**A0A480VTU5 Dynactin subunit 1, Sus scrofa**

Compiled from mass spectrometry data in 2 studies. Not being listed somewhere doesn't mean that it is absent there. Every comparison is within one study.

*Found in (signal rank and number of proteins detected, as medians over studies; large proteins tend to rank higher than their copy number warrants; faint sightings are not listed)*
  heart  #590 of 1400 (1 study)
  small intestine submucosa  #760 of 1300 (1 study)
  vocal fold  #930 of 1600 (1 study)